== MAST2, Non-specific serine/threonine protein kinase in Gallus gallus ==

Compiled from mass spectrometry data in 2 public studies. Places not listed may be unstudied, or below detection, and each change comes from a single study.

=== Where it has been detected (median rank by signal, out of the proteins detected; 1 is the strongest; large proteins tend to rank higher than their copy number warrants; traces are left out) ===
chondrogenic micromass culture	rank 1800 of 5900 (1 study)
brain	rank 3900 of 6300 (1 study)

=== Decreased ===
day 15 vs day 1 of chondrogenic culture [chondrogenic micromass cultures from chicken embryonic limb bud chondroprogenitor cells]: 1.6x (n=3)
day 6 vs day 1 of chondrogenic culture [chondrogenic micromass cultures from chicken embryonic limb bud chondroprogenitor cells]: 1.8x (n=3)